== Tcaim T-cell activation inhibitor, mitochondrial, Rattus norvegicus [P0DKR2] ==

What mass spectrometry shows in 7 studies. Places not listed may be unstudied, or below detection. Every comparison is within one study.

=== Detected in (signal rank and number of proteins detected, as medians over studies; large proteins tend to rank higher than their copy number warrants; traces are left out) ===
• left ventricle | rank 1200 of 5400 (1 study)
• right ventricle | rank 1400 of 5300 (1 study)
• right atrium | rank 1700 of 5700 (1 study)
• left atrium | rank 2300 of 5600 (1 study)
• kidney | rank 3100 of 7300 (3 studies, 3100 to 4200)
• kidney tubules | rank 2800 of 5900 (1 study)
• heart | rank 4100 of 6500 (2 studies, 3900 to 4300)
• glomerulus | rank 4000 of 6200 (1 study)

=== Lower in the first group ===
• neonatal rat ventricular myocytes in culture | Tbx18 transduction vs GFP transduction | 1.4× (n=5)